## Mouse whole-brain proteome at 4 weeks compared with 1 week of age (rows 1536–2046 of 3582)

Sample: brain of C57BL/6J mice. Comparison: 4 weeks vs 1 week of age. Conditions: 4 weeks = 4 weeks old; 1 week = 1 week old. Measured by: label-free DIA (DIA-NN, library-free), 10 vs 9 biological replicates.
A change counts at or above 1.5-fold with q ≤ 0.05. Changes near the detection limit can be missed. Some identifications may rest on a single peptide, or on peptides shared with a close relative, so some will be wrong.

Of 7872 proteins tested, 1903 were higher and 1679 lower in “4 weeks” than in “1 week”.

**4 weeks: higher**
* Rbp3	2.5x
* Pip5k1c	2.5x
* Cbr3	2.5x
* Synj2bp	2.5x
* Shisa4	2.5x
* Septin7	2.5x
* Ppif	2.5x
* Rnasek	2.5x
* Them4	2.4x
* Slc7a11	2.4x
* Agl	2.4x
* Sptbn4	2.4x
* Ndufb1	2.4x
* Prkd3	2.4x
* Gstm1	2.4x
* Obsl1	2.4x
* Ark2n	2.4x
* Thnsl2	2.4x
* Slc22a4	2.4x
* L2hgdh	2.4x
* Abhd16a	2.4x
* Cfap65	2.4x
* Tanc1	2.4x
* Napb	2.4x
* Scamp5	2.4x
* Ndufb5	2.4x
* Atp6v1a	2.4x
* Nlrx1	2.4x
* Actg2	2.4x
* Rilpl1	2.4x
* Hdhd2	2.4x
* Cracdl	2.4x
* Apob	2.4x
* Shisa7	2.4x
* Cyp2j9	2.4x
* Unc13b	2.4x
* Gfer	2.4x
* Prkg1	2.4x
* Phactr1	2.4x
* Phf24	2.4x
* Ndufc2	2.4x
* Fam217b	2.4x
* Epdr1	2.4x
* Slc7a2	2.4x
* Rab3gap1	2.4x
* Ndufs6	2.4x
* Actr1b	2.4x
* Abcg1	2.4x
* Slc25a5	2.4x
* Cadm4	2.4x
* Mt3	2.4x
* Mthfd1l	2.4x
* Fn3krp	2.4x
* Atp5pb	2.4x
* Uqcrq	2.4x
* Kcnk1	2.4x
* Gtpbp3	2.4x
* Snca	2.4x
* Prelp	2.4x
* Pls1	2.4x
* Stx1a	2.4x
* Akr1b10	2.4x
* Gnai1	2.4x
* Aldh6a1	2.4x
* Gda	2.4x
* Gng3	2.4x
* Sfxn3	2.4x
* Atp1a3	2.4x
* Rgs7	2.4x
* Adam15	2.4x
* Chrm2	2.4x
* Tpm2	2.4x
* Abcb8	2.4x
* Carmil2	2.4x
* Rgs6	2.4x
* Atp6v1d	2.4x
* Iqsec1	2.4x
* Kcnma1	2.4x
* Tmem256	2.4x
* Dpp10	2.4x
* Kyat3	2.4x
* Mapre3	2.4x
* Szt2	2.4x
* Tomm40l	2.3x
* Rab3gap2	2.3x
* Ghitm	2.3x
* Heph	2.3x
* Sorbs2	2.3x
* Atp6v1c1	2.3x
* Rhoq	2.3x
* Ctss	2.3x
* Bcl2l2	2.3x
* Kbtbd11	2.3x
* Dnajc6	2.3x
* Nherf1	2.3x
* Cadps	2.3x
* Dusp22	2.3x
* Clcn2	2.3x
* Enho	2.3x
* Traf7	2.3x
* Ccdc92	2.3x
* Sik3	2.3x
* Acsbg1	2.3x
* Unc13c	2.3x
* Fgf12	2.3x
* Vps13c	2.3x
* Gpm6a	2.3x
* Pccb	2.3x
* Rmdn2	2.3x
* Ddx49	2.3x
* Gls2	2.3x
* Scn1a	2.3x
* Ptpn4	2.3x
* Mtch2	2.3x
* Slk	2.3x
* Iscu	2.3x
* Ndufb11	2.3x
* Lgals8	2.3x
* Pdlim1	2.3x
* Slc25a46	2.3x
* Ndufb6	2.3x
* Opa3	2.3x
* Chchd3	2.3x
* Cds1	2.3x
* Acy3	2.3x
* Pam	2.3x
* Arhgef6	2.3x
* Ankrd31	2.3x
* Kcnip2	2.3x
* Pde1b	2.3x
* Uqcr10	2.3x
* Tom1l2	2.3x
* Micos13	2.3x
* Lgi2	2.3x
* Rap1gap2	2.3x
* Cs	2.3x
* Slc20a2	2.3x
* Ehd3	2.3x
* Ppm1f	2.3x
* Apoo	2.3x
* Atp2b4	2.3x
* Jcad	2.3x
* Pip5k1a	2.3x
* Gria4	2.3x
* Camk2n1	2.3x
* Bin1	2.3x
* Prkcd	2.3x
* Cldn10	2.3x
* Ndufb3	2.3x
* Ap2a1	2.3x
* Abcb7	2.3x
* Rtn4ip1	2.3x
* Ogdh	2.3x
* Samm50	2.3x
* Mctp1	2.3x
* Unc13a	2.3x
* Ccdc158	2.3x
* Rftn2	2.3x
* Endod1	2.2x
* Pde2a	2.2x
* Tspan7	2.2x
* Tst	2.2x
* Otop3	2.2x
* Ddt	2.2x
* Atp6v1h	2.2x
* Slc25a25	2.2x
* Ttc39c	2.2x
* Susd2	2.2x
* Nfs1	2.2x
* Prnp	2.2x
* Dlg2	2.2x
* Slc7a8	2.2x
* Cnksr2	2.2x
* Dcun1d2	2.2x
* Necap1	2.2x
* Pitpnm3	2.2x
* Slc35g2	2.2x
* Atp2b1	2.2x
* Mink1	2.2x
* Faah	2.2x
* Atp5f1e	2.2x
* Peak1	2.2x
* Ccny	2.2x
* Atp5mk	2.2x
* Hba	2.2x
* Eef1a2	2.2x
* Begain	2.2x
* Sqor	2.2x
* Fgfr1op2	2.2x
* Immt	2.2x
* Rap2a	2.2x
* Pcf11	2.2x
* Strip2	2.2x
* Timm8a1	2.2x
* Ache	2.2x
* Usp31	2.2x
* Tagln3	2.2x
* Rap1a	2.2x
* Lrp2bp	2.2x
* Cyp46a1	2.2x
* Prrt2	2.2x
* Ttll11	2.2x
* Pck2	2.2x
* Glud1	2.2x
* Hint3	2.2x
* Dhrs7	2.2x
* Tmem132b	2.2x
* Nptxr	2.2x
* Gstz1	2.2x
* Kcna3	2.2x
* Dsp	2.2x
* Plpbp	2.2x
* Bola3	2.2x
* Epn1	2.2x
* Dglucy	2.2x
* Lin7b	2.2x
* Rap2b	2.2x
* Olfm3	2.2x
* Cltb	2.2x
* Isca1	2.2x
* Hdac11	2.2x
* Rogdi	2.2x
* Eci1	2.2x
* Tmem229a	2.2x
* Fahd1	2.2x
* Mtx2	2.2x
* Atp5pf	2.2x
* Mtnd5	2.2x
* Syngr3	2.2x
* Lrrc4c	2.2x
* Coq3	2.2x
* Pithd1	2.2x
* Napg	2.2x
* Entpd2	2.2x
* Specc1	2.2x
* Gria1	2.2x
* Pcca	2.2x
* Fhl2	2.2x
* Hibch	2.2x
* Wasl	2.2x
* Ccdc138	2.2x
* Micu3	2.2x
* Nme6	2.2x
* Gpm6b	2.2x
* Ppm1h	2.2x
* Slc32a1	2.2x
* Mlycd	2.2x
* Slc25a28	2.2x
* Tyk2	2.2x
* Penk	2.2x
* Ddc	2.2x
* Arpc5l	2.2x
* Espl1	2.2x
* F8a1	2.2x
* Slc43a2	2.2x

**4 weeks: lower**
* Slc35e1	1.9x
* Pum2	1.9x
* Oga	1.9x
* Supt16h	1.9x
* Toe1	1.9x
* Slc4a1ap	1.9x
* Celf3	1.9x
* Pym1	1.9x
* Tti1	1.9x
* Grwd1	1.9x
* Rbm6	1.9x
* Srgap2	1.9x
* Exosc7	1.9x
* Irgq	1.9x
* Slc6a13	1.9x
* Agps	1.9x
* Rpl37a	1.9x
* Fut11	1.9x
* Lrp2	1.9x
* Dhcr7	1.9x
* Zmynd8	1.9x
* Med20	1.9x
* Rps12	1.9x
* Cd200	1.9x
* Nln	1.9x
* Sumf2	1.9x
* Srsf6	1.9x
* Os9	1.9x
* Mettl16	1.9x
* Rps18	1.9x
* Rbm12	1.9x
* Gnptg	1.9x
* C3	1.9x
* Pcdh10	1.9x
* Pwp2	1.9x
* Rps3a	1.9x
* Snrpe	1.9x
* Dpy19l3	1.9x
* Grip1	1.9x
* Rpl38	1.9x
* Akap9	1.9x
* Ptpn1	1.9x
* Mta1	1.9x
* Krtcap2	1.9x
* Pias4	1.9x
* Ift140	1.9x
* Rps2	1.9x
* Rpl15	1.9x
* Stau1	1.9x
* Rps28	1.9x
* Pcbp4	1.9x
* Rps9	1.9x
* Arl10	1.8x
* Xrcc1	1.8x
* Top1	1.8x
* Gm2a	1.8x
* Rpl31	1.8x
* Phax	1.8x
* Flywch2	1.8x
* Ncl	1.8x
* Srgap1	1.8x
* Rbm17	1.8x
* Rgl2	1.8x
* Ttll12	1.8x
* Ilf3	1.8x
* Reep1	1.8x
* Rps8	1.8x
* Elavl3	1.8x
* Ctcf	1.8x
* Prpf38a	1.8x
* Exosc4	1.8x
* Ints10	1.8x
* Popdc3	1.8x
* Eif1ax	1.8x
* Wdr33	1.8x
* Zfyve16	1.8x
* Trmt5	1.8x
* Afg2a	1.8x
* Kif19	1.8x
* Rpl35a	1.8x
* Pias1	1.8x
* Gabra5	1.8x
* Rpl13a	1.8x
* Aprt	1.8x
* Fam20b	1.8x
* Tsen34	1.8x
* Tmem237	1.8x
* Rps19	1.8x
* Shroom3	1.8x
* Txnrd3	1.8x
* Prune1	1.8x
* Hspa13	1.8x
* Keap1	1.8x
* Rack1	1.8x
* Znf318	1.8x
* Ephb1	1.8x
* Psmg3	1.8x
* Cstpp1	1.8x
* Hcn4	1.8x
* Rpl28	1.8x
* Bcl11b	1.8x
* Pik3cd	1.8x
* Pold1	1.8x
* Nans	1.8x
* Stbd1	1.8x
* Utf1	1.8x
* Hnrnpdl	1.8x
* Dab2	1.8x
* Rpl19	1.8x
* Map3k12	1.8x
* Lbr	1.8x
* Smchd1	1.8x
* Tbc1d19	1.8x
* Rpl4	1.8x
* Tuba1a	1.8x
* Nelfcd	1.8x
* Rpl18a	1.8x
* Rrp8	1.8x
* Rps15	1.8x
* Zfand6	1.8x
* Msto1	1.8x
* Abcd3	1.8x
* H1-5	1.8x
* Rps14	1.8x
* Rpl12	1.8x
* Plod3	1.8x
* Brd4	1.8x
* Vhl	1.8x
* Qsox2	1.8x
* Smug1	1.8x
* Bclaf1	1.8x
* Prmt7	1.8x
* Rpl34	1.8x
* Chd4	1.8x
* Fbll1	1.8x
* Sec61b	1.8x
* Eif3f	1.8x
* Gatad2a	1.8x
* Cwc22	1.8x
* Adprh	1.8x
* Msh2	1.8x
* Polr3f	1.8x
* Bicd2	1.8x
* Zc3h15	1.8x
* Rpl26	1.8x
* Ddah2	1.8x
* Gns	1.8x
* Rbm45	1.8x
* Eef2	1.8x
* Usp10	1.8x
* Nol9	1.8x
* Ddx5	1.8x
* Abitram	1.8x
* Ahsa2	1.8x
* Mfsd10	1.8x
* Srsf2	1.8x
* Tacc2	1.8x
* Taf6l	1.8x
* Ptgfrn	1.8x
* Rcan3	1.8x
* Smarce1	1.8x
* Rpl6	1.8x
* Tdrd3	1.8x
* Cct8	1.8x
* Cdc23	1.8x
* P4ha1	1.8x
* Rpl9	1.8x
* Tmem43	1.8x
* Dolk	1.8x
* Hdac2	1.8x
* Ibtk	1.8x
* Prcp	1.8x
* Fchsd1	1.8x
* Eif3b	1.8x
* Hdac6	1.8x
* Pih1d1	1.8x
* Rps10	1.8x
* Eif2a	1.8x
* Xpot	1.8x
* Drg1	1.8x
* Ccdc88a	1.8x
* Rpl13	1.8x
* Spcs1	1.8x
* Bak1	1.8x
* Ipo4	1.8x
* Rps4x	1.8x
* Ube2e2	1.8x
* Naa35	1.8x
* Aacs	1.8x
* Golt1b	1.8x
* Rpsa	1.8x
* Fus	1.8x
* Naa80	1.8x
* Rplp1	1.8x
* Rps21	1.8x
* Kdm3b	1.8x
* Cct3	1.8x
* Anxa1	1.8x
* Idi1	1.8x
* Rpl8	1.8x
* Dad1	1.8x
* Evi5l	1.8x
* Rplp0	1.8x
* Pik3c2g	1.8x
* Ssb	1.8x
* Senp3	1.8x
* Eif4g2	1.8x
* Rplp2	1.8x
* Rpl23	1.8x
* Ccnk	1.8x
* Pcdhac2	1.8x
* Eef1akmt2	1.8x
* Cand2	1.8x
* Khdrbs1	1.8x
* Rpl23a	1.8x
* Hnrnph1	1.8x
* Rrp7a	1.8x
* Sptlc1	1.8x
* Nacad	1.8x
* Dbn1	1.8x
* Nxf1	1.8x
* Igf2r	1.8x
* Ncan	1.8x
* Smarcc2	1.8x
* Prep	1.8x
* Gtse1	1.8x
* Eef1a1	1.8x
* Akt1	1.8x
* Arid1a	1.8x
* Nono	1.8x
* Evl	1.8x
* Myo1b	1.8x
* Anp32e	1.8x
* Ckap4	1.8x
* Mcmbp	1.8x
* Zfpl1	1.8x
* Ints3	1.8x
* Unc119b	1.8x
* Abracl	1.8x
* Hectd4	1.7x
* Ncbp1	1.7x
* Snrpf	1.7x
* Rpl7	1.7x
* Mgat5	1.7x
* Ptpn12	1.7x
* Bccip	1.7x
* Zeb2	1.7x
* Ino80c	1.7x
* Recql	1.7x
* B3galt6	1.7x
* Rbmx	1.7x
* Col6a1	1.7x
* Pnn	1.7x
* Sfr1	1.7x
* Btf3l4	1.7x
* Cbfb	1.7x